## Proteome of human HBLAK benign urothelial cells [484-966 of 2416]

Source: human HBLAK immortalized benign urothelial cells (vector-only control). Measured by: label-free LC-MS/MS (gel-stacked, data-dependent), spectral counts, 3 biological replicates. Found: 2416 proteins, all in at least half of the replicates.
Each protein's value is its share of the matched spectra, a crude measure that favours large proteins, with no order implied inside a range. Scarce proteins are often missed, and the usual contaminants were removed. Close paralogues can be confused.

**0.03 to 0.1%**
gene,accession,protein
AAAS,Q9NRG9,Aladin
AARS2,Q5JTZ9,"Alanine--tRNA ligase, mitochondrial"
ABCD3,P28288,ATP-binding cassette sub-family D member 3
ABHD10,Q9NUJ1,"Palmitoyl-protein thioesterase ABHD10, mitochondrial"
ABHD12,Q8N2K0,Lysophosphatidylserine lipase ABHD12
ACOT1,Q86TX2,Acyl-coenzyme A thioesterase 1
ACOT7,O00154,Cytosolic acyl coenzyme A thioester hydrolase
ACOT8,O14734,Acyl-coenzyme A thioesterase 8
ACOX1,Q15067,Peroxisomal acyl-coenzyme A oxidase 1
ACSF2,Q96CM8,"Medium-chain acyl-CoA ligase ACSF2, mitochondrial"
ACSL4,O60488,Long-chain-fatty-acid--CoA ligase 4
ACTR3,P61158,Actin-related protein 3
AFG3L2,Q9Y4W6,Mitochondrial inner membrane m-AAA protease component AFG3L2
AK4,P27144,"Adenylate kinase 4, mitochondrial"
ALDH1A3,P47895,Retinaldehyde dehydrogenase 3
ALDH1L2,Q3SY69,Mitochondrial 10-formyltetrahydrofolate dehydrogenase
ALDH4A1,P30038,"Delta-1-pyrroline-5-carboxylate dehydrogenase, mitochondrial"
ALDH9A1,P49189,4-trimethylaminobutyraldehyde dehydrogenase
ALYREF,Q86V81,THO complex subunit 4
ANXA6,P08133,Annexin A6
AP2A2,O94973,AP-2 complex subunit alpha-2
AP2M1,Q96CW1,AP-2 complex subunit mu
APOBEC3C,Q9NRW3,DNA dC->dU-editing enzyme APOBEC-3C
APP,P05067,Amyloid-beta precursor protein
AQR,O60306,RNA helicase aquarius
ARCN1,P48444,Coatomer subunit delta
ARF1,P84077,ADP-ribosylation factor 1
ARL6IP5,O75915,PRA1 family protein 3
ARPC2,O15144,Actin-related protein 2/3 complex subunit 2
ARPC4,P59998,Actin-related protein 2/3 complex subunit 4
ATAD1,Q8NBU5,Outer mitochondrial transmembrane helix translocase
ATP1B3,P54709,Sodium/potassium-transporting ATPase subunit beta-3
ATP2B4,P23634,Plasma membrane calcium-transporting ATPase 4
ATP5F1C,P36542,"ATP synthase F(1) complex subunit gamma, mitochondrial"
ATP5MG,O75964,"ATP synthase F(0) complex subunit g, mitochondrial"
ATP5PB,P24539,"ATP synthase peripheral stalk subunit b, mitochondrial"
ATP5PO,P48047,"ATP synthase peripheral stalk subunit OSCP, mitochondrial"
ATP6V0D1,P61421,V-type proton ATPase subunit d 1
AXL,P30530,Tyrosine-protein kinase receptor UFO
BCAM,P50895,Basal cell adhesion molecule
BCAT2,O15382,"Branched-chain-amino-acid aminotransferase, mitochondrial"
C1QBP,Q07021,"Complement component 1 Q subcomponent-binding protein, mitochondrial"
CALM1,P0DP23,Calmodulin-1
CALU,O43852,Calumenin
CAND1,Q86VP6,Cullin-associated NEDD8-dissociated protein 1
CAP1,Q01518,Adenylyl cyclase-associated protein 1
CAPN1,P07384,Calpain-1 catalytic subunit
CAPN2,P17655,Calpain-2 catalytic subunit
CAV1,Q03135,Caveolin-1
CBX3,Q13185,Chromobox protein homolog 3
CCAR1,Q8IX12,Cell division cycle and apoptosis regulator protein 1
CCDC47,Q96A33,PAT complex subunit CCDC47
CD44,P16070,CD44 antigen
CD59,P13987,CD59 glycoprotein
CD81,P60033,CD81 antigen
CD9,P21926,CD9 antigen
CDC42,P60953,Cell division control protein 42 homolog
CDC5L,Q99459,Cell division cycle 5-like protein
CDCP1,Q9H5V8,CUB domain-containing protein 1
CDK5RAP3,Q96JB5,CDK5 regulatory subunit-associated protein 3
CFL1,P23528,Cofilin-1
CHP1,Q99653,Calcineurin B homologous protein 1
CLIC1,O00299,Chloride intracellular channel protein 1
CLPB,Q9H078,Mitochondrial disaggregase
CMAS,Q8NFW8,N-acylneuraminate cytidylyltransferase
CNP,P09543,"2',3'-cyclic-nucleotide 3'-phosphodiesterase"
COL17A1,Q9UMD9,Collagen alpha-1(XVII) chain
CPOX,P36551,"Oxygen-dependent coproporphyrinogen-III oxidase, mitochondrial"
CPS1,P31327,"Carbamoyl-phosphate synthase [ammonia], mitochondrial"
CPSF7,Q8N684,Cleavage and polyadenylation specificity factor subunit 7
CROT,Q9UKG9,Peroxisomal carnitine O-octanoyltransferase
CRYZ,Q08257,Quinone oxidoreductase
CSNK2A1,P68400,Casein kinase II subunit alpha
CSTF3,Q12996,Cleavage stimulation factor subunit 3
CTBP2,P56545,C-terminal-binding protein 2
CTNNB1,P35222,Catenin beta-1
CTSC,P53634,Dipeptidyl peptidase 1
CTSZ,Q9UBR2,Cathepsin Z
CYB5B,O43169,Cytochrome b5 type B
CYB5R3,P00387,NADH-cytochrome b5 reductase 3
CYC1,P08574,"Cytochrome c1, heme protein, mitochondrial"
CYCS,P99999,Cytochrome c
CYFIP1,Q7L576,Cytoplasmic FMR1-interacting protein 1
DARS1,P14868,"Aspartate--tRNA ligase, cytoplasmic"
DBN1,Q16643,Drebrin
DDX23,Q9BUQ8,Probable ATP-dependent RNA helicase DDX23
DDX27,Q96GQ7,Probable ATP-dependent RNA helicase DDX27
DDX46,Q7L014,Probable ATP-dependent RNA helicase DDX46
DHCR24,Q15392,Delta(24)-sterol reductase
DHRS4,Q9BTZ2,Dehydrogenase/reductase SDR family member 4
DHRS7,Q9Y394,Dehydrogenase/reductase SDR family member 7
DIAPH1,O60610,Protein diaphanous homolog 1
DKC1,O60832,H/ACA ribonucleoprotein complex subunit DKC1
DLG1,Q12959,Disks large homolog 1
DNAJA3,Q96EY1,"DnaJ homolog subfamily A member 3, mitochondrial"
DNAJB11,Q9UBS4,DnaJ homolog subfamily B member 11
DNAJC11,Q9NVH1,DnaJ homolog subfamily C member 11
DOCK6,Q96HP0,Dedicator of cytokinesis protein 6
EBNA1BP2,Q99848,Probable rRNA-processing protein EBP2
ECH1,Q13011,"Delta(3,5)-Delta(2,4)-dienoyl-CoA isomerase, mitochondrial"
ECI2,O75521,Enoyl-CoA delta isomerase 2
EFHD2,Q96C19,EF-hand domain-containing protein D2
EHD4,Q9H223,EH domain-containing protein 4
EIF2S3,P41091,Eukaryotic translation initiation factor 2 subunit 3
EIF3B,P55884,Eukaryotic translation initiation factor 3 subunit B
EIF3L,Q9Y262,Eukaryotic translation initiation factor 3 subunit L
EMD,P50402,Emerin
EOGT,Q5NDL2,EGF domain-specific O-linked N-acetylglucosamine transferase
EPB41L2,O43491,Band 4.1-like protein 2
EPHX1,P07099,Epoxide hydrolase 1
ERLIN2,O94905,Erlin-2
ERMP1,Q7Z2K6,Endoplasmic reticulum metallopeptidase 1
ETHE1,O95571,"Persulfide dioxygenase ETHE1, mitochondrial"
EXOSC10,Q01780,Exosome complex component 10
EXOSC4,Q9NPD3,Exosome complex component RRP41
EZR,P15311,Ezrin
FAHD1,Q6P587,"Oxaloacetate tautomerase FAHD1, mitochondrial"
FAM83H,Q6ZRV2,Protein FAM83H
FARSB,Q9NSD9,Phenylalanine--tRNA ligase beta subunit
FECH,P22830,"Ferrochelatase, mitochondrial"
FIS1,Q9Y3D6,Mitochondrial fission 1 protein
FKBP2,P26885,Peptidyl-prolyl cis-trans isomerase FKBP2
FKBP9,O95302,Peptidyl-prolyl cis-trans isomerase FKBP9
FLOT1,O75955,Flotillin-1
FLOT2,Q14254,Flotillin-2
FUCA1,P04066,Tissue alpha-L-fucosidase
FUS,P35637,RNA-binding protein FUS
FXR1,P51114,RNA-binding protein FXR1
G3BP1,Q13283,Ras GTPase-activating protein-binding protein 1
G6PD,P11413,Glucose-6-phosphate 1-dehydrogenase
GBF1,Q92538,Golgi-specific brefeldin A-resistance guanine nucleotide exchange factor 1
GET3,O43681,ATPase GET3
GFM1,Q96RP9,"Elongation factor G, mitochondrial"
GGH,Q92820,Gamma-glutamyl hydrolase
GM2A,P17900,Ganglioside GM2 activator
GNA13,Q14344,Guanine nucleotide-binding protein subunit alpha-13
GNAI3,P08754,Guanine nucleotide-binding protein G(i) subunit alpha-3
GNL3,Q9BVP2,Guanine nucleotide-binding protein-like 3
GNS,P15586,N-acetylglucosamine-6-sulfatase
GORASP2,Q9H8Y8,Golgi reassembly-stacking protein 2
GPC1,P35052,Glypican-1
GPX1,P07203,Glutathione peroxidase 1
GRHPR,Q9UBQ7,Glyoxylate reductase/hydroxypyruvate reductase
GSTP1,P09211,Glutathione S-transferase P
GTF3C4,Q9UKN8,General transcription factor 3C polypeptide 4
GUSB,P08236,Beta-glucuronidase
H3C1,P68431,Histone H3.1
H6PD,O95479,GDH/6PGL endoplasmic bifunctional protein
HACD3,Q9P035,Very-long-chain (3R)-3-hydroxyacyl-CoA dehydratase 3
HADH,Q16836,"Hydroxyacyl-coenzyme A dehydrogenase, mitochondrial"
HDAC1,Q13547,Histone deacetylase 1
HIBADH,P31937,"3-hydroxyisobutyrate dehydrogenase, mitochondrial"
HIBCH,Q6NVY1,"3-hydroxyisobutyryl-CoA hydrolase, mitochondrial"
HLA-A,P04439,"HLA class I histocompatibility antigen, A alpha chain"
HMGCL,P35914,"Hydroxymethylglutaryl-CoA lyase, mitochondrial"
HNRNPF,P52597,Heterogeneous nuclear ribonucleoprotein F
HP1BP3,Q5SSJ5,Heterochromatin protein 1-binding protein 3
HSD17B12,Q53GQ0,Very-long-chain 3-oxoacyl-CoA reductase
HSDL1,Q3SXM5,Inactive hydroxysteroid dehydrogenase-like protein 1
HSDL2,Q6YN16,Hydroxysteroid dehydrogenase-like protein 2
HSPB1,P04792,Heat shock protein beta-1
HUWE1,Q7Z6Z7,E3 ubiquitin-protein ligase HUWE1
IDH2,P48735,"Isocitrate dehydrogenase [NADP], mitochondrial"
IDH3B,O43837,"Isocitrate dehydrogenase [NAD] subunit beta, mitochondrial"
ILVBL,A1L0T0,2-hydroxyacyl-CoA lyase 2
IMPDH2,P12268,Inosine-5'-monophosphate dehydrogenase 2
INTS3,Q68E01,Integrator complex subunit 3
INTS4,Q96HW7,Integrator complex subunit 4
ISOC2,Q96AB3,Isochorismatase domain-containing protein 2
IVD,P26440,"Isovaleryl-CoA dehydrogenase, mitochondrial"
KPNA6,O60684,Importin subunit alpha-7
L2HGDH,Q9H9P8,"L-2-hydroxyglutarate dehydrogenase, mitochondrial"
LAMP2,P13473,Lysosome-associated membrane glycoprotein 2
LAMTOR1,Q6IAA8,Ragulator complex protein LAMTOR1
LARS2,Q15031,"Leucine--tRNA ligase, mitochondrial"
LDHB,P07195,L-lactate dehydrogenase B chain
LDLR,P01130,Low-density lipoprotein receptor
LPCAT1,Q8NF37,Lysophosphatidylcholine acyltransferase 1
LRRC59,Q96AG4,Leucine-rich repeat-containing protein 59
MACF1,Q9UPN3,"Microtubule-actin cross-linking factor 1, isoforms 1/2/3/4/5"
MAN2A1,Q16706,Alpha-mannosidase 2
MAVS,Q7Z434,Mitochondrial antiviral-signaling protein
MCM3,P25205,DNA replication licensing factor MCM3
MCM4,P33991,DNA replication licensing factor MCM4
MESD,Q14696,LRP chaperone MESD
MIA3,Q5JRA6,Transport and Golgi organization protein 1 homolog
MRPL11,Q9Y3B7,Large ribosomal subunit protein uL11m
MRPL19,P49406,Large ribosomal subunit protein bL19m
MRPL21,Q7Z2W9,Large ribosomal subunit protein bL21m
MRPL28,Q13084,Large ribosomal subunit protein bL28m
MRPL37,Q9BZE1,Large ribosomal subunit protein mL37
MRPL38,Q96DV4,Large ribosomal subunit protein mL38
MRPL39,Q9NYK5,Large ribosomal subunit protein mL39
MRPL44,Q9H9J2,Large ribosomal subunit protein mL44
MRPS22,P82650,Small ribosomal subunit protein mS22
MST1R,Q04912,Macrophage-stimulating protein receptor
MTCH2,Q9Y6C9,Mitochondrial carrier homolog 2
MTHFD1,P11586,"C-1-tetrahydrofolate synthase, cytoplasmic"
MYBBP1A,Q9BQG0,Myb-binding protein 1A
MYDGF,Q969H8,Myeloid-derived growth factor
MYH10,P35580,Myosin-10
MYL6,P60660,Myosin light polypeptide 6
NADK2,Q4G0N4,"NAD kinase 2, mitochondrial"
NAGLU,P54802,Alpha-N-acetylglucosaminidase
NAP1L1,P55209,Nucleosome assembly protein 1-like 1
NAPA,P54920,Alpha-soluble NSF attachment protein
NCBP2,P52298,Nuclear cap-binding protein subunit 2
NCSTN,Q92542,Nicastrin
NDUFA10,O95299,"NADH dehydrogenase [ubiquinone] 1 alpha subcomplex subunit 10, mitochondrial"
NDUFA9,Q16795,"NADH dehydrogenase [ubiquinone] 1 alpha subcomplex subunit 9, mitochondrial"
NDUFS2,O75306,"NADH dehydrogenase [ubiquinone] iron-sulfur protein 2, mitochondrial"
NIPSNAP3A,Q9UFN0,Protein NipSnap homolog 3A
NOL11,Q9H8H0,Nucleolar protein 11
NOP56,O00567,Nucleolar protein 56
NOP58,Q9Y2X3,Nucleolar protein 58
NPC1,O15118,NPC intracellular cholesterol transporter 1
NPC2,P61916,NPC intracellular cholesterol transporter 2
NRAS,P01111,GTPase NRas
NSF,P46459,Vesicle-fusing ATPase
NSUN2,Q08J23,RNA cytosine C(5)-methyltransferase NSUN2
NUCB2,P80303,Nucleobindin-2
NUP153,P49790,Nuclear pore complex protein Nup153
NUP188,Q5SRE5,Nucleoporin NUP188
NUP85,Q9BW27,Nuclear pore complex protein Nup85
NUP88,Q99567,Nuclear pore complex protein Nup88
OCIAD1,Q9NX40,OCIA domain-containing protein 1
OS9,Q13438,Protein OS-9
OSBPL8,Q9BZF1,Oxysterol-binding protein-related protein 8
P3H1,Q32P28,Prolyl 3-hydroxylase 1
PALLD,Q8WX93,Palladin
PARK7,Q99497,Parkinson disease protein 7
PARP14,Q460N5,Protein mono-ADP-ribosyltransferase PARP14
PBRM1,Q86U86,Protein polybromo-1
PCBP1,Q15365,Poly(rC)-binding protein 1
PCBP2,Q15366,Poly(rC)-binding protein 2
PCCB,P05166,"Propionyl-CoA carboxylase beta chain, mitochondrial"
PDHA1,P08559,"Pyruvate dehydrogenase E1 component subunit alpha, somatic form, mitochondrial"
PDIA5,Q14554,Protein disulfide-isomerase A5
PDLIM1,O00151,PDZ and LIM domain protein 1
PDPR,Q8NCN5,"Pyruvate dehydrogenase phosphatase regulatory subunit, mitochondrial"
PGK1,P00558,Phosphoglycerate kinase 1
PI4K2A,Q9BTU6,Phosphatidylinositol 4-kinase type 2-alpha
PI4KA,P42356,Phosphatidylinositol 4-kinase alpha
PIGS,Q96S52,GPI-anchor transamidase component PIGS
PITRM1,Q5JRX3,"Presequence protease, mitochondrial"
PLBD2,Q8NHP8,Putative phospholipase B-like 2
PLS3,P13797,Plastin-3
PLXNA1,Q9UIW2,Plexin-A1
PML,P29590,Protein PML
PNPLA6,Q8IY17,Patatin-like phospholipase domain-containing protein 6
POGLUT3,Q7Z4H8,Protein O-glucosyltransferase 3
POLDIP2,Q9Y2S7,Polymerase delta-interacting protein 2
POLR1A,O95602,DNA-directed RNA polymerase I subunit RPA1
POLR2A,P24928,DNA-directed RNA polymerase II subunit RPB1
POLR2B,P30876,DNA-directed RNA polymerase II subunit RPB2
PON2,Q15165,Serum paraoxonase/arylesterase 2
POR,P16435,NADPH--cytochrome P450 reductase
POTEJ,P0CG39,POTE ankyrin domain family member J
PPT1,P50897,Palmitoyl-protein thioesterase 1
PRCP,P42785,Lysosomal Pro-X carboxypeptidase
PRDX1,Q06830,Peroxiredoxin-1
PRDX5,P30044,"Peroxiredoxin-5, mitochondrial"
PRP4K,Q13523,Serine/threonine-protein kinase PRP4 homolog
PRPF4,O43172,U4/U6 small nuclear ribonucleoprotein Prp4
PRPF40A,O75400,Pre-mRNA-processing factor 40 homolog A
PSAP,P07602,Prosaposin
PSIP1,O75475,PC4 and SFRS1-interacting protein
PSMA2,P25787,Proteasome subunit alpha type-2
PSMA3,P25788,Proteasome subunit alpha type-3
PSMA4,P25789,Proteasome subunit alpha type-4
PSMA6,P60900,Proteasome subunit alpha type-6
PSMA7,O14818,Proteasome subunit alpha type-7
PSMC1,P62191,26S proteasome regulatory subunit 4
PSMC2,P35998,26S proteasome regulatory subunit 7
PSMC3,P17980,26S proteasome regulatory subunit 6A
PSMC4,P43686,26S proteasome regulatory subunit 6B
PSMC5,P62195,26S proteasome regulatory subunit 8
PSMD11,O00231,26S proteasome non-ATPase regulatory subunit 11
PSMD3,O43242,26S proteasome non-ATPase regulatory subunit 3
PSMD7,P51665,26S proteasome non-ATPase regulatory subunit 7
PSMD8,P48556,26S proteasome non-ATPase regulatory subunit 8
PSME2,Q9UL46,Proteasome activator complex subunit 2
PSME3,P61289,Proteasome activator complex subunit 3
PSPC1,Q8WXF1,Paraspeckle component 1
PTGFRN,Q9P2B2,Prostaglandin F2 receptor negative regulator
PYCR2,Q96C36,Pyrroline-5-carboxylate reductase 2
RAB10,P61026,Ras-related protein Rab-10
RAB18,Q9NP72,Ras-related protein Rab-18
RAB21,Q9UL25,Ras-related protein Rab-21
RAC2,P15153,Ras-related C3 botulinum toxin substrate 2
RAD21,O60216,Double-strand-break repair protein rad21 homolog
RAD23B,P54727,UV excision repair protein RAD23 homolog B
RALB,P11234,Ras-related protein Ral-B
RALY,Q9UKM9,RNA-binding protein Raly
RAN,P62826,GTP-binding nuclear protein Ran
RANGAP1,P46060,Ran GTPase-activating protein 1
RAP2B,P61225,Ras-related protein Rap-2b
RBM14,Q96PK6,RNA-binding protein 14
RBM25,P49756,RNA-binding protein 25
RCN1,Q15293,Reticulocalbin-1
RCN2,Q14257,Reticulocalbin-2
RETSAT,Q6NUM9,"All-trans-retinol 13,14-reductase"
RHOT2,Q8IXI1,Mitochondrial Rho GTPase 2
RNF20,Q5VTR2,E3 ubiquitin-protein ligase BRE1A
RNH1,P13489,Ribonuclease inhibitor
RPL9,P32969,Large ribosomal subunit protein uL6
RPP30,P78346,Ribonuclease P protein subunit p30
RPS3A,P61247,Small ribosomal subunit protein eS1
RPS4X,P62701,"Small ribosomal subunit protein eS4, X isoform"
RPS5,P46782,Small ribosomal subunit protein uS7
RPS8,P62241,Small ribosomal subunit protein eS8
RRP12,Q5JTH9,RRP12-like protein
SACM1L,Q9NTJ5,Phosphatidylinositol-3-phosphatase SAC1
SAP18,O00422,Histone deacetylase complex subunit SAP18
SARS2,Q9NP81,"Serine--tRNA ligase, mitochondrial"
SART1,O43290,U4/U6.U5 tri-snRNP-associated protein 1
SART3,Q15020,"Spliceosome associated factor 3, U4/U6 recycling protein"
SCARB2,Q14108,Lysosome membrane protein 2
SCCPDH,Q8NBX0,Saccharopine dehydrogenase-like oxidoreductase
SCFD1,Q8WVM8,Sec1 family domain-containing protein 1
SDC1,P18827,Syndecan-1
SDHB,P21912,"Succinate dehydrogenase [ubiquinone] iron-sulfur subunit, mitochondrial"
SEC23A,Q15436,Protein transport protein Sec23A
SEC61A1,P61619,Protein transport protein Sec61 subunit alpha isoform 1
SEC63,Q9UGP8,Translocation protein SEC63 homolog
SEL1L,Q9UBV2,Protein sel-1 homolog 1
SEPTIN2,Q15019,Septin-2
SEPTIN7,Q16181,Septin-7
SEPTIN9,Q9UHD8,Septin-9
SERPINB5,P36952,Serpin B5
SF1,Q15637,Splicing factor 1
SFN,P31947,14-3-3 protein sigma
SGPL1,O95470,Sphingosine-1-phosphate lyase 1
SLC16A3,O15427,Monocarboxylate transporter 4
SLC1A5,Q15758,Neutral amino acid transporter B(0)
SLC25A10,Q9UBX3,Mitochondrial dicarboxylate carrier
SLC25A3,Q00325,Solute carrier family 25 member 3
SLC25A6,P12236,ADP/ATP translocase 3
SLC27A3,Q5K4L6,Long-chain fatty acid transport protein 3
SMARCA5,O60264,SWI/SNF-related matrix-associated actin-dependent regulator of chromatin subfamily A member 5
SMARCC2,Q8TAQ2,SWI/SNF complex subunit SMARCC2
SMARCE1,Q969G3,SWI/SNF-related matrix-associated actin-dependent regulator of chromatin subfamily E member 1
SNRNP40,Q96DI7,U5 small nuclear ribonucleoprotein 40 kDa protein
SNRNP70,P08621,U1 small nuclear ribonucleoprotein 70 kDa
SNRPB,P14678,Small nuclear ribonucleoprotein-associated proteins B and B'
SNRPD1,P62314,Small nuclear ribonucleoprotein Sm D1
SNRPD3,P62318,Small nuclear ribonucleoprotein Sm D3
SON,P18583,Protein SON
SPTLC2,O15270,Serine palmitoyltransferase 2
SRPRA,P08240,Signal recognition particle receptor subunit alpha
SRPRB,Q9Y5M8,Signal recognition particle receptor subunit beta
SRSF3,P84103,Serine/arginine-rich splicing factor 3
SRSF9,Q13242,Serine/arginine-rich splicing factor 9
SSB,P05455,Lupus La protein
SSR4,P51571,Translocon-associated protein subunit delta
STAG1,Q8WVM7,Cohesin subunit SA-1
STX16,O14662,Syntaxin-16
STXBP3,O00186,Syntaxin-binding protein 3
SUCLA2,Q9P2R7,"Succinate--CoA ligase [ADP-forming] subunit beta, mitochondrial"
SUCLG1,P53597,"Succinate--CoA ligase [ADP/GDP-forming] subunit alpha, mitochondrial"
SUPT5H,O00267,Transcription elongation factor SPT5
SYMPK,Q92797,Symplekin
TARDBP,Q13148,TAR DNA-binding protein 43
TBL1XR1,Q9BZK7,F-box-like/WD repeat-containing protein TBL1XR1
TBL2,Q9Y4P3,Transducin beta-like protein 2
TBL3,Q12788,Transducin beta-like protein 3
TCERG1,O14776,Transcription elongation regulator 1
TCIRG1,Q13488,V-type proton ATPase 116 kDa subunit a 3
TECR,Q9NZ01,Very-long-chain enoyl-CoA reductase
TEX10,Q9NXF1,Testis-expressed protein 10
THBS2,P35442,Thrombospondin-2
TIMM50,Q3ZCQ8,Mitochondrial import inner membrane translocase subunit TIM50
TKT,P29401,Transketolase
TM9SF2,Q99805,Transmembrane 9 superfamily member 2
TM9SF3,Q9HD45,Transmembrane 9 superfamily member 3
TM9SF4,Q92544,Transmembrane 9 superfamily member 4
TMED9,Q9BVK6,Transmembrane emp24 domain-containing protein 9
TMEM43,Q9BTV4,Transmembrane protein 43
TMX1,Q9H3N1,Thioredoxin-related transmembrane protein 1
TNKS1BP1,Q9C0C2,182 kDa tankyrase-1-binding protein
TNPO1,Q92973,Transportin-1
TOP2B,Q02880,DNA topoisomerase 2-beta
TOR1AIP1,Q5JTV8,Torsin-1A-interacting protein 1
TP53BP1,Q12888,TP53-binding protein 1
TP63,Q9H3D4,Tumor protein 63
TRA2A,Q13595,Transformer-2 protein homolog alpha
TRIP12,Q14669,E3 ubiquitin-protein ligase TRIP12
TRMT10C,Q7L0Y3,tRNA methyltransferase 10 homolog C
U2AF1,Q01081,Splicing factor U2AF 35 kDa subunit
UQCRFS1,P47985,"Cytochrome b-c1 complex subunit Rieske, mitochondrial"
USP39,Q53GS9,Ubiquitin carboxyl-terminal hydrolase 39
USP7,Q93009,Ubiquitin carboxyl-terminal hydrolase 7
VAPA,Q9P0L0,Vesicle-associated membrane protein-associated protein A
VPS35,Q96QK1,Vacuolar protein sorting-associated protein 35
VPS45,Q9NRW7,Vacuolar protein sorting-associated protein 45
WDR1,O75083,WD repeat-containing protein 1
WDR3,Q9UNX4,WD repeat-containing protein 3
WDR36,Q8NI36,WD repeat-containing protein 36
WDR5,P61964,WD repeat-containing protein 5
WDR75,Q8IWA0,WD repeat-containing protein 75
XPO1,O14980,Exportin-1
YARS2,Q9Y2Z4,"Tyrosine--tRNA ligase, mitochondrial"
YWHAB,P31946,14-3-3 protein beta/alpha
YWHAZ,P63104,14-3-3 protein zeta/delta
ZC3HAV1,Q7Z2W4,Zinc finger CCCH-type antiviral protein 1
ZMYND8,Q9ULU4,MYND-type zinc finger-containing chromatin reader ZMYND8
ZNF638,Q14966,Zinc finger protein 638

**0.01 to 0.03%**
gene,protein_id,protein_name
ACBD3,Q9H3P7,Golgi resident protein GCP60
ACLY,P53396,ATP-citrate synthase
AP1G1,O43747,AP-1 complex subunit gamma-1
ARID1A,O14497,AT-rich interactive domain-containing protein 1A
ATP13A1,Q9HD20,Endoplasmic reticulum transmembrane helix translocase
ATP5PD,O75947,"ATP synthase peripheral stalk subunit d, mitochondrial"
B4GALT1,P15291,"Beta-1,4-galactosyltransferase 1"
BOP1,Q14137,Ribosome biogenesis protein BOP1
BUB3,O43684,Mitotic checkpoint protein BUB3
CAV2,P51636,Caveolin-2
CNOT1,A5YKK6,CCR4-NOT transcription complex subunit 1
DDRGK1,Q96HY6,DDRGK domain-containing protein 1
DDX6,P26196,Probable ATP-dependent RNA helicase DDX6
DNM2,P50570,Dynamin-2
DPYSL2,Q16555,Dihydropyrimidinase-related protein 2
DSTN,P60981,Destrin
EIF3I,Q13347,Eukaryotic translation initiation factor 3 subunit I
EMG1,Q92979,Ribosomal RNA small subunit methyltransferase NEP1
ERLEC1,Q96DZ1,Endoplasmic reticulum lectin 1
EWSR1,Q01844,RNA-binding protein EWS
GDI2,P50395,Rab GDP dissociation inhibitor beta
GTF3C1,Q12789,General transcription factor 3C polypeptide 1
GTF3C3,Q9Y5Q9,General transcription factor 3C polypeptide 3
HNRNPH3,P31942,Heterogeneous nuclear ribonucleoprotein H3
IPO5,O00410,Importin-5
KHDRBS1,Q07666,"KH domain-containing, RNA-binding, signal transduction-associated protein 1"
LAMP1,P11279,Lysosome-associated membrane glycoprotein 1
LNPK,Q9C0E8,Endoplasmic reticulum junction formation protein lunapark
MBOAT7,Q96N66,Membrane-bound acylglycerophosphatidylinositol O-acyltransferase MBOAT7
MDC1,Q14676,Mediator of DNA damage checkpoint protein 1
MGAT1,P26572,"Alpha-1,3-mannosyl-glycoprotein 2-beta-N-acetylglucosaminyltransferase"
MLEC,Q14165,Malectin
MMP14,P50281,Matrix metalloproteinase-14
NDUFS8,O00217,"NADH dehydrogenase [ubiquinone] iron-sulfur protein 8, mitochondrial"
NDUFV2,P19404,"NADH dehydrogenase [ubiquinone] flavoprotein 2, mitochondrial"
NIPSNAP1,Q9BPW8,Protein NipSnap homolog 1
NLN,Q9BYT8,"Neurolysin, mitochondrial"
NOL9,Q5SY16,Polynucleotide 5'-hydroxyl-kinase NOL9
NOTCH1,P46531,Neurogenic locus notch homolog protein 1
NUP107,P57740,Nuclear pore complex protein Nup107
PGAM5,Q96HS1,"Serine/threonine-protein phosphatase PGAM5, mitochondrial"
PGRMC1,O00264,Membrane-associated progesterone receptor component 1
PGRMC2,O15173,Membrane-associated progesterone receptor component 2
PIGT,Q969N2,GPI-anchor transamidase component PIGT
PLD3,Q8IV08,5'-3' exonuclease PLD3
PPP2CB,P62714,Serine/threonine-protein phosphatase 2A catalytic subunit beta isoform
PSMA5,P28066,Proteasome subunit alpha type-5
PSME1,Q06323,Proteasome activator complex subunit 1
QARS1,P47897,Glutamine--tRNA ligase
RBBP5,Q15291,Retinoblastoma-binding protein 5
RDH11,Q8TC12,Retinol dehydrogenase 11
RFTN1,Q14699,Raftlin
RHOA,P61586,Transforming protein RhoA
RHOG,P84095,Rho-related GTP-binding protein RhoG
RIF1,Q5UIP0,Telomere-associated protein RIF1
RPL18A,Q02543,Large ribosomal subunit protein eL20
RPRD1B,Q9NQG5,Regulation of nuclear pre-mRNA domain-containing protein 1B
SLC35B2,Q8TB61,Adenosine 3'-phospho 5'-phosphosulfate transporter 1
SNRPA,P09012,U1 small nuclear ribonucleoprotein A
SNRPD2,P62316,Small nuclear ribonucleoprotein Sm D2
SNTB2,Q13425,Beta-2-syntrophin
SNU13,P55769,NHP2-like protein 1
SPINT1,O43278,Kunitz-type protease inhibitor 1
SRP72,O76094,Signal recognition particle subunit SRP72
SRSF10,O75494,Serine/arginine-rich splicing factor 10
STX7,O15400,Syntaxin-7
TAP1,Q03518,Antigen peptide transporter 1
TGFBI,Q15582,Transforming growth factor-beta-induced protein ig-h3
TIMM44,O43615,Mitochondrial import inner membrane translocase subunit TIM44
TMEM33,P57088,Transmembrane protein 33
TOMM40,O96008,Mitochondrial import receptor subunit TOM40 homolog
UBR5,O95071,E3 ubiquitin-protein ligase UBR5
UCHL5,Q9Y5K5,Ubiquitin carboxyl-terminal hydrolase isozyme L5
XAB2,Q9HCS7,Pre-mRNA-splicing factor SYF1
YME1L1,Q96TA2,ATP-dependent zinc metalloprotease YME1L1
ZMPSTE24,O75844,CAAX prenyl protease 1 homolog